lypla1, lysophospholipase I, Danio rerio

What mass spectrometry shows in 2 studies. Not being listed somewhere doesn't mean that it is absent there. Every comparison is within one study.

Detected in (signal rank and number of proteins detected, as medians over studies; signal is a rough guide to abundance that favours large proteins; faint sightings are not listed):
ventricle: rank 2400 of 5000 (1 study)
atrium: rank 3500 of 5300 (1 study)
larval trunk: rank 4000 of 6800 (1 study)